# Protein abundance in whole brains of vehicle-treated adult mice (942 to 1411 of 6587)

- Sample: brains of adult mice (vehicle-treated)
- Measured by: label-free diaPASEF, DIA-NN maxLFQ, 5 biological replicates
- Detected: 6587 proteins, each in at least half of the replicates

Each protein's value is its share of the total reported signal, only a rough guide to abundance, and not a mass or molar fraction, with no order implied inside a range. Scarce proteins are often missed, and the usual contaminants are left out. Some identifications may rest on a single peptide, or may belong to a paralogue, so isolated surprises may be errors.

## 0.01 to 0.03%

| gene name | protein name |
| --- | --- |
| A630010A05Rik |  |
| Abcd3 | ATP-binding cassette sub-family D member 3 |
| Abcf1 | ATP-binding cassette sub-family F member 1 |
| Abhd14b | Putative protein-lysine deacylase ABHD14B |
| Acadsb | Short/branched chain specific acyl-CoA dehydrogenase, mitochondrial |
| Acadvl | Very long-chain specific acyl-CoA dehydrogenase, mitochondrial |
| Acot1/Acot2 | Acyl-coenzyme A thioesterase 1 |
| Acp1 | Low molecular weight phosphotyrosine protein phosphatase |
| Acyp1 | Acylphosphatase-1 |
| Adam22 | Disintegrin and metalloproteinase domain-containing protein 22 |
| Adam23 | Disintegrin and metalloproteinase domain-containing protein 23 |
| Adap1 | ArfGAP with dual PH domains 1 |
| Adcy5 | Adenylate cyclase type 5 |
| Adissp | Adipose-secreted signaling protein |
| Adss1 | Adenylosuccinate synthetase isozyme 1 |
| Aimp2 | Aminoacyl tRNA synthase complex-interacting multifunctional protein 2 |
| Akap5 | A-kinase anchor protein 5 |
| Akr1b10 | aldose reductase |
| Aldh1a1 | Aldehyde dehydrogenase 1A1 |
| Aldh9a1 | 4-trimethylaminobutyraldehyde dehydrogenase |
| Ampd2 | AMP deaminase 2 |
| Ankfy1 | Rabankyrin-5 |
| Anks1b | Ankyrin repeat and sterile alpha motif domain-containing protein 1B |
| Ap3s1 | AP-3 complex subunit sigma-1 |
| Api5 | Apoptosis inhibitor 5 |
| Arcn1 | Coatomer subunit delta |
| Asah1 | Acid ceramidase |
| Asap1 | Arf-GAP with SH3 domain, ANK repeat and PH domain-containing protein 1 |
| Aspa | Aspartoacylase |
| Atg3 | Ubiquitin-like-conjugating enzyme ATG3 |
| Atg7 | Ubiquitin-like modifier-activating enzyme ATG7 |
| Atic | Bifunctional purine biosynthesis protein ATIC |
| Atp2b3 | Calcium-transporting ATPase |
| Atp2b4 | Plasma membrane calcium-transporting ATPase 4 |
| Atp6ap2 | Renin receptor |
| Atp8a1 | Phospholipid-transporting ATPase IA |
| Atxn10 | Ataxin-10 |
| Avl9 | Late secretory pathway protein AVL9 homolog |
| Babam2 | BRISC and BRCA1-A complex member 2 |
| Bag6 | Large proline-rich protein BAG6 |
| Bcat1 | Branched-chain-amino-acid aminotransferase, cytosolic |
| Blvra | Biliverdin reductase A |
| Blvrb | Flavin reductase (NADPH) |
| Bnip2/Atcay | BCL2/adenovirus E1B 19 kDa protein-interacting protein 2 |
| Bsg | Basigin |
| C1qc | Complement C1q subcomponent subunit C |
| C3 | Complement C3 |
| Cab39l | Calcium-binding protein 39-like |
| Cacna2d1 | Voltage-dependent calcium channel subunit alpha-2/delta-1 |
| Camk1 | Calcium/calmodulin-dependent protein kinase type 1 |
| Camk2d | Calcium/calmodulin-dependent protein kinase type II subunit delta |
| Camk4 | Calcium/calmodulin-dependent protein kinase type IV |
| Camkk1 | Calcium/calmodulin-dependent protein kinase kinase 1 |
| Camkk2 | Calcium/calmodulin-dependent protein kinase kinase 2 |
| Capn2 | Calpain-2 catalytic subunit |
| Capns1 | Calpain small subunit 1 |
| Capzb | F-actin-capping protein subunit beta |
| Carhsp1 | Calcium-regulated heat stable protein 1 |
| Caskin1 | Caskin-1 |
| Cat | Catalase |
| Cck | Cholecystokinin |
| Cd200 | OX-2 membrane glycoprotein |
| Cd82 | CD82 antigen |
| Cdc37 | Hsp90 co-chaperone Cdc37 |
| Cds2 | Phosphatidate cytidylyltransferase 2 |
| Celf2 | CUGBP Elav-like family member 2 |
| Cenpv | Centromere protein V |
| Chmp5 | Charged multivesicular body protein 5 |
| Ciapin1 | Anamorsin |
| Clasp1/Clasp2 | CLIP-associating protein 1 |
| Cmas | N-acylneuraminate cytidylyltransferase |
| Cmpk2 | UMP-CMP kinase 2, mitochondrial |
| Cnn3 | Calponin-3 |
| Cntnap1 | Contactin-associated protein 1 |
| Copb1 | Coatomer subunit beta |
| Copb2 | Coatomer subunit beta' |
| Cops2 | COP9 signalosome complex subunit 2 |
| Cops3 | COP9 signalosome complex subunit 3 |
| Cops6 | COP9 signalosome complex subunit 6 |
| Cpeb2 | Cytoplasmic polyadenylation element-binding protein 2 |
| Cplx1/Cplx2 | Complexin-1 |
| Cpne4 | Copine-4 |
| Crat | Carnitine O-acetyltransferase |
| Cript | Cysteine-rich PDZ-binding protein |
| Crisp1 | Cysteine-rich secretory protein 1 |
| Csrp1 | Cysteine and glycine-rich protein 1 |
| Cst3 | Cystatin-C |
| Ctnna1/Ctnna2 | Catenin alpha-1 |
| Ctnna2 | Catenin alpha-2 |
| Cttnbp2 | Cortactin-binding protein 2 |
| Cul3 | Cullin-3 |
| Cyb5a | Cytochrome b5 |
| Cyc1 | Cytochrome c1, heme protein, mitochondrial |
| Dars1 | Aspartate--tRNA ligase, cytoplasmic |
| Dcun1d1 | DCN1-like protein 1 |
| Dhx9 | ATP-dependent RNA helicase A |
| Dip2b | Disco-interacting protein 2 homolog B |
| Dlg3/Dlg1/Dlg2 | Disks large homolog 3 |
| Dlst | Dihydrolipoyllysine-residue succinyltransferase component of 2-oxoglutarate dehydrogenase complex, mitochondrial |
| Dnajb1 | DnaJ homolog subfamily B member 1 |
| Dnajb4 | DnaJ homolog subfamily B member 4 |
| Dpp10 | Inactive dipeptidyl peptidase 10 |
| Dpp3 | Dipeptidyl peptidase 3 |
| Dpp7 | Dipeptidyl peptidase 2 |
| Drg2 | Developmentally-regulated GTP-binding protein 2 |
| Dync1li2 | Cytoplasmic dynein 1 light intermediate chain 2 |
| Echdc1 | Ethylmalonyl-CoA decarboxylase |
| Eea1 | Early endosome antigen 1 |
| Eif3b | Eukaryotic translation initiation factor 3 subunit B |
| Eif3c | Eukaryotic translation initiation factor 3 subunit C |
| Eif3g | Eukaryotic translation initiation factor 3 subunit G |
| Eif3i | Eukaryotic translation initiation factor 3 subunit I |
| Eif3j1/Eif3j2 | Eukaryotic translation initiation factor 3 subunit J-A |
| Eif4a1 | Eukaryotic initiation factor 4A-I |
| Eif4b | Eukaryotic translation initiation factor 4B |
| Eif4g1 | Eukaryotic translation initiation factor 4 gamma 1 |
| Eif4h | Eukaryotic translation initiation factor 4H |
| Elob | Elongin-B |
| Enpp2 | Autotaxin |
| Epn2 | Epsin-2 |
| Eprs1 | Bifunctional glutamate/proline--tRNA ligase |
| Ermn | Ermin |
| Erp44 | Endoplasmic reticulum resident protein 44 |
| Ethe1 | Persulfide dioxygenase ETHE1, mitochondrial |
| Fah | Fumarylacetoacetase |
| Fan1 | Fanconi-associated nuclease 1 |
| Farsa | Phenylalanine--tRNA ligase alpha subunit |
| Fbxl16 | F-box/LRR-repeat protein 16 |
| Fbxo41 | F-box only protein 41 |
| Fdps | Farnesyl pyrophosphate synthase |
| Fkbp1a | Peptidyl-prolyl cis-trans isomerase FKBP1A |
| Fkbp3 | Peptidyl-prolyl cis-trans isomerase FKBP3 |
| Flot1 | Flotillin-1 |
| Flot2 | Flotillin-2 |
| Fn3krp | Ketosamine-3-kinase |
| Fuom | Fucose mutarotase |
| Gabarapl2 | Gamma-aminobutyric acid receptor-associated protein-like 2 |
| Gabrg2 | Gamma-aminobutyric acid receptor subunit gamma-2 |
| Gad2 | Glutamate decarboxylase 2 |
| Gart | Trifunctional purine biosynthetic protein adenosine-3 |
| Gas7 | Growth arrest-specific protein 7 |
| Git1 | ARF GTPase-activating protein GIT1 |
| Glrx | Glutaredoxin-1 |
| Gmds | GDP-mannose 4,6 dehydratase |
| Gmppa | Mannose-1-phosphate guanylyltransferase regulatory subunit alpha |
| Gmps | GMP synthase [glutamine-hydrolyzing] |
| Gna11/Gnaq/Gna14 | Guanine nucleotide-binding protein subunit alpha-11 |
| Gnai2 | Guanine nucleotide-binding protein G(i) subunit alpha-2 |
| Gnas | Guanine nucleotide-binding protein G(s) subunit alpha isoforms XLas |
| Gnb2 | Guanine nucleotide-binding protein G(I)/G(S)/G(T) subunit beta-2 |
| Gng12 | Guanine nucleotide-binding protein G(I)/G(S)/G(O) subunit gamma-12 |
| Gng4 | Guanine nucleotide-binding protein G(I)/G(S)/G(O) subunit gamma-4 |
| Gnl1 | Guanine nucleotide-binding protein-like 1 |
| Gphn | Gephyrin |
| Gpt2/Gpt | Alanine aminotransferase 2 |
| Gpx1 | Glutathione peroxidase 1 |
| Gpx4 | Phospholipid hydroperoxide glutathione peroxidase GPX4 |
| Gripap1 | GRIP1-associated protein 1 |
| Grm3 | Metabotropic glutamate receptor 3 |
| Gsk3a | Glycogen synthase kinase-3 alpha |
| Gsk3b | Glycogen synthase kinase-3 beta |
| Gspt1 | Eukaryotic peptide chain release factor GTP-binding subunit ERF3A |
| Gsr | Glutathione reductase, mitochondrial |
| Gstz1 | Maleylacetoacetate isomerase |
| Gucy1a2 | Guanylate cyclase soluble subunit alpha-2 |
| Guk1 | Guanylate kinase |
| Hacd3 | Very-long-chain (3R)-3-hydroxyacyl-CoA dehydratase 3 |
| Hars1 | Histidine--tRNA ligase, cytoplasmic |
| Hexb | Beta-hexosaminidase subunit beta |
| Hnrnpab/Hnrnpdl | Heterogeneous nuclear ribonucleoprotein A/B |
| Hnrnpc | Heterogeneous nuclear ribonucleoproteins C1/C2 |
| Hnrnpd/Hnrnpdl | Heterogeneous nuclear ribonucleoprotein D0 |
| Hnrnpf | Heterogeneous nuclear ribonucleoprotein F |
| Hnrnpm | Heterogeneous nuclear ribonucleoprotein M |
| Hook3 | Protein Hook homolog 3 |
| Hpx | Hemopexin |
| Hsd17b10 | 3-hydroxyacyl-CoA dehydrogenase type-2 |
| Hspa12b | Heat shock 70 kDa protein 12B |
| Iars1 | Isoleucine--tRNA ligase, cytoplasmic |
| Iars2 | Isoleucine--tRNA ligase, mitochondrial |
| Igsf8 | Immunoglobulin superfamily member 8 |
| Ilf2 | Interleukin enhancer-binding factor 2 |
| Ina | Alpha-internexin |
| Inpp4a | Inositol polyphosphate-4-phosphatase type I A |
| Ipo5 | Importin-5 |
| Ipo7 | Importin-7 |
| Ipo9 | Importin-9 |
| Iqsec1 | IQ motif and SEC7 domain-containing protein 1 |
| Itpr1 | Inositol 1,4,5-trisphosphate-gated calcium channel ITPR1 |
| Ivd | Isovaleryl-CoA dehydrogenase, mitochondrial |
| Kctd12 | BTB/POZ domain-containing protein KCTD12 |
| Kgd4 | Alpha-ketoglutarate dehydrogenase component 4 |
| Kif1a/Kif1b | Kinesin-like protein KIF1A |
| Kif21a | Kinesin-like protein KIF21A |
| Klc1 | Kinesin light chain 1 |
| Kpna3 | Importin subunit alpha-4 |
| Lancl1 | Glutathione S-transferase LANCL1 |
| Lcmt1 | Leucine carboxyl methyltransferase 1 |
| Lingo1 | Leucine-rich repeat and immunoglobulin-like domain-containing nogo receptor-interacting protein 1 |
| Lrp1 | Prolow-density lipoprotein receptor-related protein 1 |
| Lsm4 | U6 snRNA-associated Sm-like protein LSm4 |
| Lxn | Latexin |
| Lypla1 | Acyl-protein thioesterase 1 |
| Lzic | Protein LZIC |
| Madd | MAP kinase-activating death domain protein |
| Magi1 | Membrane-associated guanylate kinase, WW and PDZ domain-containing protein 1 |
| Mal2 | Protein MAL2 |
| Map1lc3a | Microtubule-associated protein 1 light chain 3 alpha |
| Map1s | Microtubule-associated protein 1S |
| Map7d1 | MAP7 domain-containing protein 1 |
| Marcksl1 | MARCKS-related protein |
| Mark1 | Serine/threonine-protein kinase MARK1 |
| Mat2a | S-adenosylmethionine synthase isoform type-2 |
| Mat2b | Methionine adenosyltransferase 2 subunit beta |
| Mccc2 | Methylcrotonoyl-CoA carboxylase beta chain, mitochondrial |
| Mecr | Enoyl-[acyl-carrier-protein] reductase, mitochondrial |
| Mesd | LRP chaperone MESD |
| Minpp1 | Multiple inositol polyphosphate phosphatase 1 |
| Mog | Myelin-oligodendrocyte glycoprotein |
| Mpc2 | Mitochondrial pyruvate carrier 2 |
| Mpdu1 | Mannose-P-dolichol utilization defect 1 protein |
| Mrps27 | Small ribosomal subunit protein mS27 |
| Msn | Moesin |
| Mtfr1l | Mitochondrial fission regulator 1-like |
| Mthfd1 | C-1-tetrahydrofolate synthase, cytoplasmic |
| Mthfd1l | Monofunctional C1-tetrahydrofolate synthase, mitochondrial |
| Nadk2 | NAD kinase 2, mitochondrial |
| Nagk | N-acetyl-D-glucosamine kinase |
| Nap1l5 | Nucleosome assembly protein 1-like 5 |
| Napa | Alpha-soluble NSF attachment protein |
| Napb/Napa | Beta-soluble NSF attachment protein |
| Naxd | ATP-dependent (S)-NAD(P)H-hydrate dehydratase |
| Naxe | NAD(P)H-hydrate epimerase |
| Nbea/Lrba | Neurobeachin |
| Ncald | Neurocalcin-delta |
| Ndrg3 | Protein NDRG3 |
| Ndrg4 | Protein NDRG4 |
| Ndufs1 | NADH-ubiquinone oxidoreductase 75 kDa subunit, mitochondrial |
| Necab2 | N-terminal EF-hand calcium-binding protein 2 |
| Necap1 | Adaptin ear-binding coat-associated protein 1 |
| Nectin1 | Nectin-1 |
| Nfu1 | NFU1 iron-sulfur cluster scaffold homolog, mitochondrial |
| Nif3l1 | NIF3-like protein 1 |
| Nipsnap3b | Protein NipSnap homolog 3B |
| Nit2 | Omega-amidase NIT2 |
| Nlgn4l/Nlgn2/Nlgn1 | Neuroligin 4-like |
| Nmt1/Nmt2 | Glycylpeptide N-tetradecanoyltransferase 1 |
| Nova1 | RNA-binding protein Nova-1 |
| Nova2 | RNA-binding protein Nova-2 |
| Nploc4 | Nuclear protein localization protein 4 homolog |
| Nptx1 | Neuronal pentraxin-1 |
| Nptxr | Neuronal pentraxin receptor |
| Nrxn3 | Neurexin-3 |
| Nsmf | NMDA receptor synaptonuclear signaling and neuronal migration factor |
| Nt5m | 5'(3')-deoxyribonucleotidase, mitochondrial |
| Ntrk2/Ntrk3 | BDNF/NT-3 growth factors receptor |
| Nucb1 | Nucleobindin-1 |
| Nudc | Nuclear migration protein nudC |
| Nudcd3 | NudC domain-containing protein 3 |
| Nudt21 | Cleavage and polyadenylation specificity factor subunit 5 |
| Nudt3 | Diphosphoinositol polyphosphate phosphohydrolase 1 |
| Numbl | Numb-like protein |
| Oga | Protein O-GlcNAcase |
| Ogdhl | 2-oxoglutarate dehydrogenase-like, mitochondrial |
| Ogt | UDP-N-acetylglucosamine--peptide N-acetylglucosaminyltransferase 110 kDa subunit |
| Omg | Oligodendrocyte-myelin glycoprotein |
| Opa1 | Dynamin-like GTPase OPA1, mitochondrial |
| Oplah | 5-oxoprolinase |
| Pa2g4 | Proliferation-associated protein 2G4 |
| Paics | Bifunctional phosphoribosylaminoimidazole carboxylase/phosphoribosylaminoimidazole succinocarboxamide synthetase |
| Pak2 | Serine/threonine-protein kinase PAK 2 |
| Pak3 | Serine/threonine-protein kinase PAK 3 |
| Pcca | Propionyl-CoA carboxylase alpha chain, mitochondrial |
| Pccb | Propionyl-CoA carboxylase beta chain, mitochondrial |
| Pcp4l1 | Purkinje cell protein 4-like protein 1 |
| Pcyt2 | Ethanolamine-phosphate cytidylyltransferase |
| Pdcd10 | Programmed cell death protein 10 |
| Pdcd5 | Programmed cell death protein 5 |
| Pdcd6ip | Programmed cell death 6-interacting protein |
| Pdhx | Pyruvate dehydrogenase protein X component, mitochondrial |
| Pdia4 | Protein disulfide-isomerase A4 |
| Pdk1 | [Pyruvate dehydrogenase (acetyl-transferring)] kinase isozyme 1, mitochondrial |
| Pdk2 | [Pyruvate dehydrogenase (acetyl-transferring)] kinase isozyme 2, mitochondrial |
| Pfdn5 | Prefoldin subunit 5 |
| Pfdn6 | Prefoldin subunit 6 |
| Pgp | Glycerol-3-phosphate phosphatase |
| Phpt1 | 14 kDa phosphohistidine phosphatase |
| Pip4k2a | Phosphatidylinositol 5-phosphate 4-kinase type-2 alpha |
| Pip4k2b | Phosphatidylinositol 5-phosphate 4-kinase type-2 beta |
| Pip4k2c | Phosphatidylinositol 5-phosphate 4-kinase type-2 gamma |
| Plcl2 | Inactive phospholipase C-like protein 2 |
| Plcxd3 | PI-PLC X domain-containing protein 3 |
| Pls1/Lcp1/Pls3 | Plastin-1 |
| Plxna4 | Plexin-A4 |
| Pmpca | Mitochondrial-processing peptidase subunit alpha |
| Pnma8b | PNMA family member 8B |
| Pnp | Purine nucleoside phosphorylase |
| Pnpla8 | Calcium-independent phospholipase A2-gamma |
| Ppfia3/Ppfia2 | Liprin-alpha-3 |
| Ppib | Peptidyl-prolyl cis-trans isomerase B |
| Ppif | Peptidyl-prolyl cis-trans isomerase F, mitochondrial |
| Ppm1a | Protein phosphatase 1A |
| Ppm1f | Protein phosphatase 1F |
| Ppme1 | Protein phosphatase methylesterase 1 |
| Ppp1r12c | Protein phosphatase 1 regulatory subunit 12C |
| Ppp1r9b | Neurabin-2 |
| Ppp2r5b | Serine/threonine-protein phosphatase 2A 56 kDa regulatory subunit beta isoform |
| Ppp2r5c/Ppp2r5e | Serine/threonine-protein phosphatase 2A 56 kDa regulatory subunit gamma isoform |
| Ppp6c | Serine/threonine-protein phosphatase 6 catalytic subunit |
| Prkar1a | cAMP-dependent protein kinase type I-alpha regulatory subunit |
| Prkar1b | cAMP-dependent protein kinase type I-beta regulatory subunit |
| Prkcsh | Glucosidase 2 subunit beta |
| Prmt5 | Protein arginine N-methyltransferase 5 |
| Prps1 | Ribose-phosphate pyrophosphokinase 1 |
| Prps2 | Ribose-phosphate pyrophosphokinase 2 |
| Prpsap2/Prpsap1 | Phosphoribosyl pyrophosphate synthase-associated protein 2 |
| Prrt2 | Proline-rich transmembrane protein 2 |
| Prxl2a | Peroxiredoxin-like 2A |
| Psmc6 | 26S proteasome regulatory subunit 10B |
| Psmd4 | 26S proteasome non-ATPase regulatory subunit 4 |
| Psmd5 | 26S proteasome non-ATPase regulatory subunit 5 |
| Psme1 | Proteasome activator complex subunit 1 |
| Ptbp2 | Polypyrimidine tract-binding protein 2 |
| Ptgr2 | Prostaglandin reductase 2 |
| Ptk2 | Focal adhesion kinase 1 |
| Ptk2b | Protein-tyrosine kinase 2-beta |
| Ptma | Prothymosin alpha |
| Ptpn11 | Tyrosine-protein phosphatase non-receptor type 11 |
| Ptprf/Ptprs/Ptprd | Receptor-type tyrosine-protein phosphatase F |
| Puf60 | Poly(U)-binding-splicing factor PUF60 |
| Pzp | Pregnancy zone protein |
| Q91V76 | Ester hydrolase C11orf54 homolog |
| Rab15 | Ras-related protein Rab-15 |
| Rab18 | Ras-related protein Rab-18 |
| Rab3gap1 | Rab3 GTPase-activating protein catalytic subunit |
| Rab3gap2 | Rab3 GTPase-activating protein non-catalytic subunit |
| Rab6b | Ras-related protein Rab-6B |
| Rabggta | Geranylgeranyl transferase type-2 subunit alpha |
| Rac2 | Ras-related C3 botulinum toxin substrate 2 |
| Rangap1 | Ran GTPase-activating protein 1 |
| Rap1gap2 | Rap1 GTPase-activating protein 2 |
| Rapgef2 | Rap guanine nucleotide exchange factor 2 |
| Rars1 | Arginine--tRNA ligase, cytoplasmic |
| Rbbp4/Rbbp7 | Histone-binding protein RBBP4 |
| Rbmx | RNA-binding motif protein, X chromosome |
| Rcn2 | Reticulocalbin-2 |
| Rdx | Radixin |
| Rhoa | Transforming protein RhoA |
| Rhoc/Rhoa | Rho-related GTP-binding protein RhoC |
| Rhog | Rho-related GTP-binding protein RhoG |
| Rilpl1 | RILP-like protein 1 |
| Rnf14 | E3 ubiquitin-protein ligase RNF14 |
| Rnh1 | Ribonuclease inhibitor |
| Rnpep | Aminopeptidase B |
| Rock1/Rock2 | Rho-associated protein kinase 1 |
| Rph3a | Rabphilin-3A |
| Rpl11 | Large ribosomal subunit protein uL5 |
| Rpl13 | Large ribosomal subunit protein eL13 |
| Rpl14 | Large ribosomal subunit protein eL14 |
| Rpl17 | Large ribosomal subunit protein uL22 |
| Rpl18a | Large ribosomal subunit protein eL20 |
| Rpl22 | Large ribosomal subunit protein eL22 |
| Rpl23a | Large ribosomal subunit protein uL23 |
| Rpl24 | Large ribosomal subunit protein eL24 |
| Rpl26 | Large ribosomal subunit protein uL24 |
| Rpl27a | Large ribosomal subunit protein uL15 |
| Rpl31 | Large ribosomal subunit protein eL31 |
| Rpl35 | Large ribosomal subunit protein uL29 |
| Rpl7 | Large ribosomal subunit protein uL30 |
| Rplp2 | Large ribosomal subunit protein P2 |
| Rpn2 | Dolichyl-diphosphooligosaccharide--protein glycosyltransferase subunit 2 |
| Rps2 | Small ribosomal subunit protein uS5 |
| Rps23 | Small ribosomal subunit protein uS12 |
| Rps28 | Small ribosomal subunit protein eS28 |
| Rps3a | Small ribosomal subunit protein eS1 |
| Rps5 | Small ribosomal subunit protein uS7 |
| Rps6 | Small ribosomal subunit protein eS6 |
| Rps8 | Small ribosomal subunit protein eS8 |
| Rpsa | Small ribosomal subunit protein uS2 |
| Ruvbl1 | RuvB-like 1 |
| S100a1 | Protein S100-A1 |
| S100b | Protein S100-B |
| Sar1a | Small COPII coat GTPase SAR1A |
| Sbf1 | Myotubularin-related protein 5 |
| Scg2 | Secretogranin-2 |
| Scyl2 | SCY1-like protein 2 |
| Selenbp1 | Methanethiol oxidase |
| Septin2 | Septin-2 |
| Septin4 | Septin-4 |
| Serbp1 | SERPINE1 mRNA-binding protein 1 |
| Serpina1e | Alpha-1-antitrypsin 1-5 |
| Serpinb1a | Leukocyte elastase inhibitor A |
| Setd7 | Histone-lysine N-methyltransferase SETD7 |
| Sez6l2 | Seizure 6-like protein 2 |
| Sh3bgrl2 | SH3 domain-binding glutamic acid-rich-like protein 2 |
| Sik3 | Serine/threonine-protein kinase SIK3 |
| Skp1 | S-phase kinase-associated protein 1 |
| Slc1a4 | Neutral amino acid transporter A |
| Slc25a3 | Solute carrier family 25 member 3 |
| Slc2a1 | Solute carrier family 2, facilitated glucose transporter member 1 |
| Slc4a4/Slc4a10/Slc4a8 | Electrogenic sodium bicarbonate cotransporter 1 |
| Slc6a17 | Sodium-dependent neutral amino acid transporter SLC6A17 |
| Slc8a2 | Sodium/calcium exchanger 2 |
| Snrpd3 | Small nuclear ribonucleoprotein Sm D3 |
| Snx3 | Sorting nexin-3 |
| Sord | Sorbitol dehydrogenase |
| Spag9 | C-Jun-amino-terminal kinase-interacting protein 4 |
| Sparc | SPARC |
| Sqstm1 | Sequestosome-1 |
| Srcin1 | SRC kinase signaling inhibitor 1 |
| Srgap3 | SLIT-ROBO Rho GTPase-activating protein 3 |
| Srp68 | Signal recognition particle subunit SRP68 |
| Srpk2/Srpk1 | SRSF protein kinase 2 |
| Srsf1 | Serine/arginine-rich splicing factor 1 |
| Ssb | Lupus La protein homolog |
| St13 | Hsc70-interacting protein |
| Stk32c | Serine/threonine-protein kinase 32C |
| Strap | Serine-threonine kinase receptor-associated protein |
| Strn | Striatin |
| Stub1 | E3 ubiquitin-protein ligase CHIP |
| Stxbp5l | Syntaxin-binding protein 5-like |
| Sugt1 | Protein SGT1 homolog |
| Sumo2/Sumo3 | Small ubiquitin-related modifier 2 |
| Tagln | Transgelin |
| Tars1 | Threonine--tRNA ligase 1, cytoplasmic |
| Tbc1d10b | TBC1 domain family member 10B |
| Tbc1d24 | TBC1 domain family member 24 |
| Tecr | Very-long-chain enoyl-CoA reductase |
| Them4 | Acyl-coenzyme A thioesterase THEM4 |
| Tigar | Fructose-2,6-bisphosphatase TIGAR |
| Tln2 | Talin-2 |
| Tm9sf2 | Transmembrane 9 superfamily member 2 |
| Tmx3 | Protein disulfide-isomerase TMX3 |
| Tnik | Traf2 and NCK-interacting protein kinase |
| Tollip | Toll-interacting protein |
| Tom1 | Target of Myb1 membrane trafficking protein |
| Tpmt | Thiopurine S-methyltransferase |
| Tppp3 | Tubulin polymerization-promoting protein family member 3 |
| Tprg1l | Tumor protein p63-regulated gene 1-like protein |
| Trim46 | Tripartite motif-containing protein 46 |
| Tsc22d4 | TSC22 domain family protein 4 |
| Ttc4 | Tetratricopeptide repeat protein 4 |
| Ttyh1 | Protein tweety homolog 1 |
| U2af2 | Splicing factor U2AF 65 kDa subunit |
| Uba6 | Ubiquitin-like modifier-activating enzyme 6 |
| Ube2d2b | Ubiquitin-conjugating enzyme E2 D2B |
| Ube2k | Ubiquitin-conjugating enzyme E2 K |
| Ube2m | NEDD8-conjugating enzyme Ubc12 |
| Ube3a | Ubiquitin-protein ligase E3A |
| Ubl4a | Ubiquitin-like protein 4A |
| Ugt2b1 | UDP-glucuronosyltransferase |
| Upf1 | Regulator of nonsense transcripts 1 |
| Uqcrb | Cytochrome b-c1 complex subunit 7 |
| Uqcrfs1 | Cytochrome b-c1 complex subunit Rieske, mitochondrial |
| Usp14 | Ubiquitin carboxyl-terminal hydrolase 14 |
| Usp7 | Ubiquitin carboxyl-terminal hydrolase 7 |
| Vamp2 | Vesicle-associated membrane protein 2 |
| Vcan | Versican core protein |
| Vcl | Vinculin |
| Vps25 | Vacuolar protein-sorting-associated protein 25 |
| Vps26a | Vacuolar protein sorting-associated protein 26A |
| Vps50 | Syndetin |
| Vps52 | Vacuolar protein sorting-associated protein 52 homolog |
| Wasf1 | Actin-binding protein WASF1 |
| Wbp2 | WW domain-binding protein 2 |
| Wdr47 | WD repeat-containing protein 47 |
| Wdr54 | WD repeat-containing protein 54 |
| Wipf3 | WAS/WASL-interacting protein family member 3 |
| Xpo1 | Exportin-1 |
| Zc2hc1a | Zinc finger C2HC domain-containing protein 1A |